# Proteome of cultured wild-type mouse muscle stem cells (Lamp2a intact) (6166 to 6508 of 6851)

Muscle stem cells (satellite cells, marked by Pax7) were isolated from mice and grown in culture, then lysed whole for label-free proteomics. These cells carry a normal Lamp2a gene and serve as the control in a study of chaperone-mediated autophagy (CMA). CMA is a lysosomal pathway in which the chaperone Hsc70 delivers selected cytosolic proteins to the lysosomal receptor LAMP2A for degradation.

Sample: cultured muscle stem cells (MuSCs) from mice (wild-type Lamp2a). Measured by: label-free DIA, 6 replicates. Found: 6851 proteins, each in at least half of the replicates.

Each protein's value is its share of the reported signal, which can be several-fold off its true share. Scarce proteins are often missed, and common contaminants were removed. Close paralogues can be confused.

rank,gene name,abundance (ppm),seen in
6166,Sh3rf1,4.6,6/6
6167,Pafah2,4.6,5/6
6168,Tcap,4.6,6/6
6169,Foxp4,4.6,6/6
6170,Bap1,4.6,6/6
6171,Bmi1,4.5,6/6
6172,Parp2,4.5,6/6
6173,Pex10,4.5,6/6
6174,Tor3a,4.5,6/6
6175,Stk10,4.5,6/6
6176,Lrrc14,4.5,6/6
6177,Prkcd,4.5,6/6
6178,Slc27a1,4.5,6/6
6179,Lztr1,4.5,6/6
6180,Mtrr,4.5,6/6
6181,Gas2l1,4.5,6/6
6182,Emb,4.5,6/6
6183,ENSEMBL:ENSBTAP00000023402,4.5,6/6
6184,Ess2,4.5,6/6
6185,Vav2,4.5,6/6
6186,Aurka,4.5,6/6
6187,Mapkap1,4.5,6/6
6188,Pot1,4.5,6/6
6189,Mtmr9,4.5,6/6
6190,Mapk8ip3,4.5,6/6
6191,Cdc45,4.5,6/6
6192,Col25a1,4.5,6/6
6193,Rnf31,4.4,6/6
6194,Wdr41,4.4,6/6
6195,Sowahc,4.4,6/6
6196,Casp12,4.4,6/6
6197,Stx4,4.4,6/6
6198,Nectin3,4.4,6/6
6199,Tnfaip1,4.4,6/6
6200,Nudt7,4.4,6/6
6201,Fstl1,4.4,6/6
6202,Cav2,4.4,6/6
6203,Bltp1,4.4,4/6
6204,Dph7,4.4,6/6
6205,Crtc3,4.4,6/6
6206,Atp9a/Atp9b,4.4,6/6
6207,Coq5,4.4,6/6
6208,Nmnat1,4.4,6/6
6209,Zhx2,4.4,6/6
6210,Znf219,4.4,6/6
6211,Dtnbp1,4.4,6/6
6212,Prkag2,4.4,5/6
6213,Tcp11l2,4.4,4/6
6214,Dym,4.4,6/6
6215,Gnb1l,4.4,6/6
6216,Nckap5l,4.3,6/6
6217,Bnip3,4.3,6/6
6218,Nf2,4.3,6/6
6219,Borcs6,4.3,6/6
6220,Lrp5,4.3,6/6
6221,Slc30a1,4.3,5/6
6222,Prnp,4.3,6/6
6223,Chst2,4.3,6/6
6224,Nek8,4.3,6/6
6225,Hsd17b11,4.3,6/6
6226,Il17ra,4.3,6/6
6227,Cntrob,4.3,6/6
6228,Pkd2,4.3,6/6
6229,Ice2,4.3,6/6
6230,Sulf2,4.3,6/6
6231,Fbh1,4.3,6/6
6232,Fam221a,4.3,6/6
6233,Itm2c,4.3,6/6
6234,Fem1c,4.3,6/6
6235,Gpx7,4.3,6/6
6236,Szt2,4.2,6/6
6237,Dcaf15,4.2,6/6
6238,Cox15,4.2,6/6
6239,Cnnm3,4.2,6/6
6240,Notch2,4.2,6/6
6241,Mms22l,4.2,6/6
6242,Cmpk2,4.2,6/6
6243,Nid1,4.2,6/6
6244,Thap12,4.2,6/6
6245,Pdk2,4.2,6/6
6246,Mtif3,4.2,6/6
6247,Tti1,4.2,6/6
6248,Rnaseh1,4.2,6/6
6249,Fbxl6,4.2,6/6
6250,Rnf135,4.2,6/6
6251,Engase,4.2,6/6
6252,Cpeb2,4.2,6/6
6253,Mknk1,4.2,6/6
6254,Slc25a1,4.2,6/6
6255,Myd88,4.2,6/6
6256,Sh3bgr,4.1,6/6
6257,Usp30,4.1,6/6
6258,Otud5,4.1,6/6
6259,Traf4,4.1,6/6
6260,Rint1,4.1,5/6
6261,Atp11c,4.1,6/6
6262,Tlk1,4.1,6/6
6263,Patj,4.1,6/6
6264,Gtf2h1,4.1,6/6
6265,St7,4.1,6/6
6266,Abat,4.1,6/6
6267,Elovl1,4.1,5/6
6268,Pole4,4.1,6/6
6269,Igsf3,4.1,6/6
6270,Spta1,4.1,6/6
6271,Helz,4.1,6/6
6272,Suco,4.1,5/6
6273,Sorcs1,4.1,6/6
6274,Atrip,4.1,6/6
6275,Phf12,4.1,6/6
6276,Cdpf1,4.1,6/6
6277,Pstk,4.1,6/6
6278,Myoz2,4.1,6/6
6279,Nfatc1,4.1,6/6
6280,Spire1,4.1,6/6
6281,Trmu,4,6/6
6282,Cd1d1,4,6/6
6283,Trim11,4,6/6
6284,Bod1,4,6/6
6285,Socs2,4,6/6
6286,Naaa,4,6/6
6287,Pick1,4,5/6
6288,Lama5,4,6/6
6289,Pde4a,4,6/6
6290,Znf787,4,6/6
6291,Olfml2b,4,6/6
6292,Znf865,4,6/6
6293,Ntaq1,4,6/6
6294,Dpy19l3,4,6/6
6295,Pign,4,6/6
6296,Gprasp3,3.9,6/6
6297,Itprid2,3.9,6/6
6298,Uvssa,3.9,6/6
6299,Prorp,3.9,6/6
6300,Abra,3.9,5/6
6301,Tmem208,3.9,6/6
6302,Rhobtb3,3.9,6/6
6303,Fahd1,3.9,6/6
6304,Adamts4,3.9,6/6
6305,Arxes1/Arxes2,3.9,6/6
6306,Ccdc117,3.9,6/6
6307,Tmem70,3.9,5/6
6308,Aif1l,3.9,6/6
6309,Klhl7,3.9,6/6
6310,Farp2,3.9,6/6
6311,Dtwd1,3.9,6/6
6312,Alg1,3.9,6/6
6313,Sdhaf2,3.9,6/6
6314,Zik1,3.9,6/6
6315,Klhl26,3.9,6/6
6316,Slc30a4,3.9,6/6
6317,Yipf6,3.9,6/6
6318,Cxcr4,3.9,6/6
6319,Phc3,3.9,6/6
6320,Mapk12,3.8,6/6
6321,E2f3,3.8,6/6
6322,Gpsm2,3.8,6/6
6323,Q5XFZ0,3.8,6/6
6324,Secisbp2l,3.8,6/6
6325,Dpy19l4,3.8,6/6
6326,Metap1d,3.8,6/6
6327,Fry,3.8,6/6
6328,Gpbp1,3.8,6/6
6329,Mpp7,3.8,6/6
6330,Desi1,3.8,6/6
6331,Hdac10,3.8,6/6
6332,Akap7,3.8,6/6
6333,Tcf4,3.8,6/6
6334,Commd8,3.8,5/6
6335,Mcrs1,3.8,6/6
6336,Hebp1,3.8,6/6
6337,Acd,3.8,6/6
6338,Tprn,3.8,6/6
6339,Mylk4,3.8,6/6
6340,Wrap53,3.8,6/6
6341,Whr1,3.7,6/6
6342,Map4k2,3.7,6/6
6343,Rchy1,3.7,6/6
6344,Arfip2,3.7,6/6
6345,Foxj2,3.7,6/6
6346,Txlng,3.7,6/6
6347,Reep1,3.7,6/6
6348,Mettl5,3.7,6/6
6349,Sft2d2,3.7,6/6
6350,Mrm1,3.7,6/6
6351,Ash1l,3.7,6/6
6352,Siva1,3.7,6/6
6353,Brip1,3.7,6/6
6354,Ino80b,3.7,6/6
6355,Slc30a6,3.7,6/6
6356,Gpr108,3.7,4/6
6357,Sos2,3.7,6/6
6358,Lipt1,3.7,6/6
6359,Drp2,3.7,6/6
6360,Mcl1,3.7,6/6
6361,Lrfn4,3.7,6/6
6362,Cercam,3.7,6/6
6363,Klhl20,3.7,6/6
6364,Elmod2,3.6,6/6
6365,Efcab14,3.6,6/6
6366,Cmtm3,3.6,4/6
6367,Gmip,3.6,6/6
6368,Bard1,3.6,6/6
6369,Myo9a,3.6,6/6
6370,Fbxo5,3.6,6/6
6371,Tnc,3.6,6/6
6372,Rps6kc1,3.6,6/6
6373,Orai1,3.6,6/6
6374,Zranb3,3.6,6/6
6375,Mtrfr,3.6,6/6
6376,Pbx3,3.6,6/6
6377,Rabgap1l,3.6,6/6
6378,Mitd1,3.6,6/6
6379,Mmadhc,3.6,6/6
6380,F11,3.6,6/6
6381,Insr,3.6,6/6
6382,Rab24,3.6,6/6
6383,Cars2,3.5,6/6
6384,Iftap,3.5,6/6
6385,Rapsn,3.5,6/6
6386,Senp8,3.5,6/6
6387,Rbmy,3.5,5/6
6388,Osgepl1,3.5,4/6
6389,Flcn,3.5,6/6
6390,Cep57,3.5,6/6
6391,Podxl,3.5,6/6
6392,Sinhcaf,3.5,6/6
6393,Sesn3,3.5,6/6
6394,Dennd5a,3.5,6/6
6395,Plekhm2,3.5,6/6
6396,Malt1,3.5,6/6
6397,Zfyve19,3.5,6/6
6398,Relb,3.5,6/6
6399,Dcun1d2,3.5,6/6
6400,Amot,3.5,6/6
6401,Eeig2,3.5,6/6
6402,Lrrc8a,3.4,5/6
6403,Vav3,3.4,6/6
6404,Rab11fip2,3.4,6/6
6405,Agfg2,3.4,6/6
6406,Usp13,3.4,6/6
6407,Tmcc3,3.4,6/6
6408,Ip6k1,3.4,6/6
6409,Castor2,3.4,6/6
6410,Slc38a7,3.4,6/6
6411,Lyrm4,3.4,6/6
6412,Sgo2a,3.4,6/6
6413,Mthfd2l,3.4,6/6
6414,Kat6a,3.4,6/6
6415,Rttn,3.4,6/6
6416,Cnst,3.4,6/6
6417,Aagab,3.4,6/6
6418,Kansl1,3.4,6/6
6419,Plpp1,3.4,5/6
6420,Eppk1,3.4,6/6
6421,Fam174a,3.4,6/6
6422,Mdm2,3.4,5/6
6423,Gtpbp3,3.3,5/6
6424,Q8BGC1,3.3,6/6
6425,Commd7,3.3,6/6
6426,Rara,3.3,6/6
6427,Fhod3,3.3,6/6
6428,Armc5,3.3,6/6
6429,Znf445,3.3,6/6
6430,Taf10,3.3,6/6
6431,Btbd9,3.3,6/6
6432,Rigi,3.3,5/6
6433,Chd6,3.3,6/6
6434,Cep68,3.3,6/6
6435,Ptprm,3.3,6/6
6436,Spidr,3.2,6/6
6437,Cenpp,3.2,6/6
6438,Commd6,3.2,5/6
6439,Adcy7,3.2,6/6
6440,Lsm11,3.2,4/6
6441,Zzz3,3.2,6/6
6442,Gpatch2,3.2,6/6
6443,Med21,3.2,6/6
6444,Abl1,3.2,6/6
6445,Crcp,3.2,6/6
6446,Daglb,3.2,6/6
6447,Ankrd13c,3.2,6/6
6448,Tmem120a,3.2,6/6
6449,Proser1,3.2,6/6
6450,Atad5,3.2,6/6
6451,Cdh6,3.2,6/6
6452,Arhgap11a,3.2,6/6
6453,Slc39a14,3.2,6/6
6454,Stx8,3.2,6/6
6455,Gtf3a,3.2,6/6
6456,Rnf216,3.2,6/6
6457,Scap,3.2,6/6
6458,Nhej1,3.2,6/6
6459,Mterf2,3.2,6/6
6460,Ccdc61,3.2,6/6
6461,Trex1,3.2,6/6
6462,Bbs9,3.2,6/6
6463,Gtpbp6,3.2,6/6
6464,Abca5,3.2,6/6
6465,Nemp1,3.2,6/6
6466,Il1rap,3.1,5/6
6467,Stard3,3.1,6/6
6468,Synpo,3.1,6/6
6469,Cluap1,3.1,6/6
6470,Mettl18,3.1,6/6
6471,Nfatc3,3.1,6/6
6472,Rnf169,3.1,6/6
6473,Msl1,3.1,6/6
6474,Ptpre,3.1,6/6
6475,Diaph2,3.1,6/6
6476,Tent2,3.1,6/6
6477,Spns1,3.1,6/6
6478,Rem1,3.1,6/6
6479,Igfbp2,3.1,6/6
6480,Nrk,3.1,6/6
6481,Snx19,3.1,6/6
6482,Xpr1,3.1,6/6
6483,Cep350,3.1,6/6
6484,Myo19,3.1,6/6
6485,Nhlrc3,3.1,6/6
6486,Mcm8,3.1,6/6
6487,Epc2,3.1,6/6
6488,Cox7a2l,3.1,6/6
6489,Fbxo45,3.1,6/6
6490,Eif2ak3,3.1,6/6
6491,Itfg2,3.1,6/6
6492,Snap91,3.1,6/6
6493,Srek1ip1,3,6/6
6494,Gas2,3,6/6
6495,Arid5b,3,6/6
6496,Pmvk,3,6/6
6497,Ift74,3,6/6
6498,Dnase2,3,6/6
6499,Smug1,3,6/6
6500,Timp3,3,4/6
6501,Tshz3,3,6/6
6502,Kctd3,3,6/6
6503,Nab1,3,6/6
6504,Thtpa,3,5/6
6505,Tipin,2.9,6/6
6506,Clec16a,2.9,6/6
6507,Nrbp2,2.9,6/6
6508,Thumpd2,2.9,6/6